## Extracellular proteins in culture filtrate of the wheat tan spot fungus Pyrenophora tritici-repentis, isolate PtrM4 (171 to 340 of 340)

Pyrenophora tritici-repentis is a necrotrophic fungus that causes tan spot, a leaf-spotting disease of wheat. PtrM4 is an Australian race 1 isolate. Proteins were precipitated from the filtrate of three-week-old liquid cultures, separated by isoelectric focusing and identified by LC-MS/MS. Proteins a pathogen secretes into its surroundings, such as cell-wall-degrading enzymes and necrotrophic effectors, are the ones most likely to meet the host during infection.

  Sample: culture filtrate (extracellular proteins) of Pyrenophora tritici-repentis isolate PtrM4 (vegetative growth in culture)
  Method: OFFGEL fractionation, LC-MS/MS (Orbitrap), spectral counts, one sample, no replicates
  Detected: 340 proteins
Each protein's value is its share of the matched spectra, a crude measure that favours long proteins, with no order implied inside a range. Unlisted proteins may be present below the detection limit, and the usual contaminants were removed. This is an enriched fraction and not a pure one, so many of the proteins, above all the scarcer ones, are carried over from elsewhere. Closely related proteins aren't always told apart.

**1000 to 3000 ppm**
gene_or_accession	description
PTRT_04443	Pyrenophora tritici-repentis hypothetical protein (253 aa)
PTRT_06615	Pyrenophora tritici-repentis conserved hypothetical protein (315 aa)
PTRT_06883	Pyrenophora tritici-repentis endoglucanase II (252 aa)
PTRT_06885	Pyrenophora tritici-repentis phosphoglycerate mutase family protein (350 aa)
PTRT_07669	Pyrenophora tritici-repentis predicted protein (290 aa)
PTRT_11560	Pyrenophora tritici-repentis alpha-arabinofuranosidase II (369 aa)
PTRT_11564	Pyrenophora tritici-repentis vacuolar protease A precursor (400 aa)

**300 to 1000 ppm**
gene_or_accession	protein
PTRT_00203	Pyrenophora tritici-repentis hypothetical protein (159 aa)
PTRT_00270	Pyrenophora tritici-repentis alpha-galactosidase (1048 aa)
PTRT_00325	Pyrenophora tritici-repentis transaldolase (325 aa)
PTRT_00712	Pyrenophora tritici-repentis hypothetical protein (407 aa)
PTRT_00739	Pyrenophora tritici-repentis beta-galactosidase precursor (1011 aa)
PTRT_00921	Pyrenophora tritici-repentis conserved hypothetical protein (473 aa)
PTRT_01048	Pyrenophora tritici-repentis conserved hypothetical protein (351 aa)
PTRT_01240	Pyrenophora tritici-repentis hypothetical protein (175 aa)
PTRT_01274	Pyrenophora tritici-repentis isoamyl alcohol oxidase (585 aa)
PTRT_01391	Pyrenophora tritici-repentis FAD binding domain containing protein (542 aa)
PTRT_01491	Pyrenophora tritici-repentis ubiquitin (230 aa)
PTRT_01634	Pyrenophora tritici-repentis oxalate decarboxylase oxdD (363 aa)
PTRT_01819	Pyrenophora tritici-repentis subtilase-type proteinase psp3 precursor (506 aa)
PTRT_01835	Pyrenophora tritici-repentis conserved hypothetical protein (261 aa)
PTRT_02060	Pyrenophora tritici-repentis conserved hypothetical protein (223 aa)
PTRT_02188	Pyrenophora tritici-repentis glucanase B (452 aa)
PTRT_02206	Pyrenophora tritici-repentis conserved hypothetical protein (211 aa)
PTRT_02257	Pyrenophora tritici-repentis carboxypeptidase cpdS precursor (567 aa)
PTRT_02323	Pyrenophora tritici-repentis beta-galactosidase (610 aa)
PTRT_02358	Pyrenophora tritici-repentis oryzin precursor (399 aa)
PTRT_02427	Pyrenophora tritici-repentis conserved hypothetical protein (325 aa)
PTRT_02515	Pyrenophora tritici-repentis hypothetical protein (136 aa)
PTRT_02537	Pyrenophora tritici-repentis hypothetical protein (192 aa)
PTRT_02595	Pyrenophora tritici-repentis dipeptidase domain containing protein (523 aa)
PTRT_02720	Pyrenophora tritici-repentis aminopeptidase 2, mitochondrial precursor (941 aa)
PTRT_03027	Pyrenophora tritici-repentis aminopeptidase Y precursor (510 aa)
PTRT_03079	Pyrenophora tritici-repentis conserved hypothetical protein (167 aa)
PTRT_03369	Pyrenophora tritici-repentis tyrosinase (751 aa)
PTRT_03615	Pyrenophora tritici-repentis conserved hypothetical protein (549 aa)
PTRT_03885	Pyrenophora tritici-repentis conserved hypothetical protein (443 aa)
PTRT_04038	Pyrenophora tritici-repentis hypothetical protein (145 aa)
PTRT_04272	Pyrenophora tritici-repentis FAD binding domain containing protein (501 aa)
PTRT_04427	Pyrenophora tritici-repentis PAF acetylhydrolase family protein (382 aa)
PTRT_04455	Pyrenophora tritici-repentis 3-phytase A precursor (558 aa)
PTRT_04657	Pyrenophora tritici-repentis feruloyl esterase B precursor (552 aa)
PTRT_04829	Pyrenophora tritici-repentis endoglucanase-5 (228 aa)
PTRT_04959	Pyrenophora tritici-repentis acetylxylan esterase precursor (452 aa)
PTRT_05042	Pyrenophora tritici-repentis alpha-amylase A type-3 precursor (588 aa)
PTRT_05148	Pyrenophora tritici-repentis choline dehydrogenase (607 aa)
PTRT_05151	Pyrenophora tritici-repentis conserved hypothetical protein (107 aa)
PTRT_05210	Pyrenophora tritici-repentis extracellular invertase (630 aa)
PTRT_05369	Pyrenophora tritici-repentis conserved hypothetical protein (119 aa)
PTRT_05481	Pyrenophora tritici-repentis glutaminase GtaA (560 aa)
PTRT_05562	Pyrenophora tritici-repentis hypothetical protein (157 aa)
PTRT_05672	Pyrenophora tritici-repentis conserved hypothetical protein (202 aa)
PTRT_05679	Pyrenophora tritici-repentis beta-galactosidase (1010 aa)
PTRT_05750	Pyrenophora tritici-repentis conserved hypothetical protein (199 aa)
PTRT_05787	Pyrenophora tritici-repentis periplasmic beta-glucosidase precursor (759 aa)
PTRT_05826	Pyrenophora tritici-repentis conserved hypothetical protein (288 aa)
PTRT_05975	Pyrenophora tritici-repentis conserved hypothetical protein (268 aa)
PTRT_06028	Pyrenophora tritici-repentis predicted protein (239 aa)
PTRT_06141	Pyrenophora tritici-repentis acetylxylan esterase precursor (229 aa)
PTRT_06392	Pyrenophora tritici-repentis bifunctional protein GAL10 (334 aa)
PTRT_06401	Pyrenophora tritici-repentis feruloyl esterase B precursor (555 aa)
PTRT_06433	Pyrenophora tritici-repentis acetylcholinesterase precursor (551 aa)
PTRT_06825	Pyrenophora tritici-repentis laccase-2 precursor (563 aa)
PTRT_06905	Pyrenophora tritici-repentis lipolytic enzyme (426 aa)
PTRT_07078	Pyrenophora tritici-repentis mixed-linked glucanase precursor (341 aa)
PTRT_07425	Pyrenophora tritici-repentis FAD binding domain containing protein (487 aa)
PTRT_07674	Pyrenophora tritici-repentis beta-xylosidase (762 aa)
PTRT_07762	Pyrenophora tritici-repentis beta-glucosidase 5 (638 aa)
PTRT_07790	Pyrenophora tritici-repentis conserved hypothetical protein (104 aa)
PTRT_07989	Pyrenophora tritici-repentis conserved hypothetical protein (220 aa)
PTRT_08122	Pyrenophora tritici-repentis ribonuclease T2 precursor (327 aa)
PTRT_08159	Pyrenophora tritici-repentis hypothetical protein (157 aa)
PTRT_08335	Pyrenophora tritici-repentis conserved hypothetical protein (173 aa)
PTRT_08443	Pyrenophora tritici-repentis beta-1,3-mannanase (378 aa)
PTRT_08551	Pyrenophora tritici-repentis stress response protein Rds1 (507 aa)
PTRT_08734	Pyrenophora tritici-repentis cholinesterase precursor (544 aa)
PTRT_08758	Pyrenophora tritici-repentis conserved hypothetical protein (335 aa)
PTRT_09020	Pyrenophora tritici-repentis leupeptin-inactivating enzyme 1 precursor (515 aa)
PTRT_09021	Pyrenophora tritici-repentis seprase (780 aa)
PTRT_09037	Pyrenophora tritici-repentis exoglucanase 1 precursor (459 aa)
PTRT_09172	Pyrenophora tritici-repentis thioredoxin (112 aa)
PTRT_09226	Pyrenophora tritici-repentis 1,3-beta-glucanosyltransferase gel3 precursor (560 aa)
PTRT_09240	Pyrenophora tritici-repentis cellulose-binding protein (246 aa)
PTRT_09503	Pyrenophora tritici-repentis alpha-N-arabinofuranosidase A precursor (680 aa)
PTRT_09530	Pyrenophora tritici-repentis endo-1,4-beta-xylanase precursor (330 aa)
PTRT_09643	Pyrenophora tritici-repentis para-nitrobenzyl esterase (601 aa)
PTRT_09751	Pyrenophora tritici-repentis conserved hypothetical protein (304 aa)
PTRT_09988	Pyrenophora tritici-repentis conserved hypothetical protein (127 aa)
PTRT_10131	Pyrenophora tritici-repentis hypothetical protein (156 aa)
PTRT_10196	Pyrenophora tritici-repentis endoglucanase IV precursor (252 aa)
PTRT_10242	Pyrenophora tritici-repentis endoglucanase A precursor (246 aa)
PTRT_10272	Pyrenophora tritici-repentis choline dehydrogenase (616 aa)
PTRT_10461	Pyrenophora tritici-repentis carboxypeptidase Y precursor (542 aa)
PTRT_10657	Pyrenophora tritici-repentis conserved hypothetical protein (172 aa)
PTRT_10678	Pyrenophora tritici-repentis glucan 1,3-beta-glucosidase precursor (407 aa)
PTRT_10681	Pyrenophora tritici-repentis pectin methylesterase (383 aa)
PTRT_10682	Pyrenophora tritici-repentis cell wall glucanase (Utr2) (450 aa)
PTRT_10696	Pyrenophora tritici-repentis lactonohydrolase (363 aa)
PTRT_10950	Pyrenophora tritici-repentis 3-phytase B precursor (556 aa)
PTRT_10976	Pyrenophora tritici-repentis conserved hypothetical protein (313 aa)
PTRT_11251	Pyrenophora tritici-repentis beta-galactosidase precursor (925 aa)
PTRT_11464	Pyrenophora tritici-repentis hypothetical protein (475 aa)

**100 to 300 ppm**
id	name
PTRT_00052	Pyrenophora tritici-repentis chitin deacetylase (243 aa)
PTRT_00284	Pyrenophora tritici-repentis polygalacturonase 1 precursor (368 aa)
PTRT_00700	Pyrenophora tritici-repentis alpha-L-arabinofuranosidase precursor (442 aa)
PTRT_00730	Pyrenophora tritici-repentis isoamyl alcohol oxidase (594 aa)
PTRT_01333	Pyrenophora tritici-repentis carboxypeptidase S1 (471 aa)
PTRT_01570-R	
PTRT_02002	Pyrenophora tritici-repentis spherulin-1B precursor (276 aa)
PTRT_02032	Pyrenophora tritici-repentis conserved hypothetical protein (548 aa)
PTRT_02113	Pyrenophora tritici-repentis conserved hypothetical protein (153 aa)
PTRT_02941	Pyrenophora tritici-repentis endoglucanase II (323 aa)
PTRT_03848	Pyrenophora tritici-repentis alpha-galactosidase 5 precursor (507 aa)
PTRT_03943	Pyrenophora tritici-repentis endo-1,4-beta-xylanase precursor (359 aa)
PTRT_04285	Pyrenophora tritici-repentis endoglucanase precursor (334 aa)
PTRT_04596	Pyrenophora tritici-repentis conserved hypothetical protein (540 aa)
PTRT_05321	Pyrenophora tritici-repentis peroxiredoxin-2D (168 aa)
PTRT_05358	Pyrenophora tritici-repentis glucosamine 6-phosphate N-acetyltransferase (171 aa)
PTRT_05477	Pyrenophora tritici-repentis choline dehydrogenase (580 aa)
PTRT_05614	Pyrenophora tritici-repentis cytochrome c (109 aa)
PTRT_05688	Pyrenophora tritici-repentis endoglucanase 1 precursor (278 aa)
PTRT_05761	Pyrenophora tritici-repentis alpha-glucosidase precursor (914 aa)
PTRT_05819	Pyrenophora tritici-repentis endoglucanase E precursor (350 aa)
PTRT_06657	Pyrenophora tritici-repentis glycosyl hydrolase (765 aa)
PTRT_07606	Pyrenophora tritici-repentis conserved hypothetical protein (393 aa)
PTRT_07861-R	
PTRT_08065	Pyrenophora tritici-repentis deoxyuridine 5'-triphosphate nucleotidohydrolase (178 aa)
PTRT_08356	Pyrenophora tritici-repentis acid trehalase (1014 aa)
PTRT_08515	Pyrenophora tritici-repentis conserved hypothetical protein (94 aa)
PTRT_08837	Pyrenophora tritici-repentis glycolipid-anchored surface protein 5 precursor (484 aa)
PTRT_09495	Pyrenophora tritici-repentis conserved hypothetical protein (304 aa)
PTRT_09825	Pyrenophora tritici-repentis conserved hypothetical protein (529 aa)
PTRT_09963	Pyrenophora tritici-repentis conserved hypothetical protein (607 aa)
PTRT_10130	Pyrenophora tritici-repentis predicted protein (212 aa)
PTRT_10157	Pyrenophora tritici-repentis conserved hypothetical protein (400 aa)
PTRT_10193	Pyrenophora tritici-repentis conserved hypothetical protein (301 aa)
PTRT_10216	Pyrenophora tritici-repentis laccase-1 precursor (529 aa)
PTRT_10304	Pyrenophora tritici-repentis polygalacturonase precursor (449 aa)
PTRT_10369	Pyrenophora tritici-repentis iron transport multicopper oxidase FET3 precursor (584 aa)
PTRT_10607	Pyrenophora tritici-repentis dipeptidyl-peptidase V precursor (672 aa)
PTRT_10609	Pyrenophora tritici-repentis lipase B precursor (464 aa)
PTRT_10721	Pyrenophora tritici-repentis BNR/Asp-box repeat domain containing protein (382 aa)
PTRT_10787	Pyrenophora tritici-repentis conserved hypothetical protein (214 aa)
PTRT_10788	Pyrenophora tritici-repentis hypothetical protein (112 aa)
PTRT_10899	Pyrenophora tritici-repentis conserved hypothetical protein (148 aa)
PTRT_10937	Pyrenophora tritici-repentis conserved hypothetical protein (817 aa)
PTRT_11123	Pyrenophora tritici-repentis trypsin precursor (265 aa)
PTRT_11126	Pyrenophora tritici-repentis phosphatidylglycerol/phosphatidylinositol transfer protein precursor (168 aa)
PTRT_11133	Pyrenophora tritici-repentis trehalase precursor (672 aa)
PTRT_11188	Pyrenophora tritici-repentis conserved hypothetical protein (385 aa)
PTRT_11199	Pyrenophora tritici-repentis hypothetical protein (99 aa)
PTRT_11250	Pyrenophora tritici-repentis endo-polygalacturonase precursor (322 aa)
PTRT_11494	Pyrenophora tritici-repentis endo-beta-1,3-glucanase (647 aa)
PTRT_11495	Pyrenophora tritici-repentis conserved hypothetical protein (298 aa)
PTRT_11592	Pyrenophora tritici-repentis mannan endo-1,4-beta-mannosidase 5 precursor (381 aa)
PTRT_11714	Pyrenophora tritici-repentis conserved hypothetical protein (800 aa)
PTRT_11888	Pyrenophora tritici-repentis hypothetical protein (86 aa)

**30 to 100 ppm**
gene_or_accession	protein_name
PTRT_00376	Pyrenophora tritici-repentis carboxypeptidase A1 precursor (421 aa)
PTRT_01266	Pyrenophora tritici-repentis glucan 1,3-beta-glucosidase precursor (440 aa)
PTRT_02124	Pyrenophora tritici-repentis hypothetical protein (878 aa)
PTRT_02956	Pyrenophora tritici-repentis zinc finger protein 740 (576 aa)
PTRT_03006	Pyrenophora tritici-repentis hypothetical protein (931 aa)
PTRT_03685	Pyrenophora tritici-repentis isoamyl alcohol oxidase (346 aa)
PTRT_04381	Pyrenophora tritici-repentis conserved hypothetical protein (448 aa)
PTRT_04465	Pyrenophora tritici-repentis hypothetical protein (652 aa)
PTRT_06938	Pyrenophora tritici-repentis arabinogalactan endo-1,4-beta-galactosidase (624 aa)
PTRT_07915	Pyrenophora tritici-repentis conserved hypothetical protein (637 aa)
PTRT_08485	Pyrenophora tritici-repentis major royal jelly protein (419 aa)
PTRT_09956	Pyrenophora tritici-repentis beta-N-acetylhexosaminidase (776 aa)
PTRT_10626	Pyrenophora tritici-repentis polyamine oxidase (540 aa)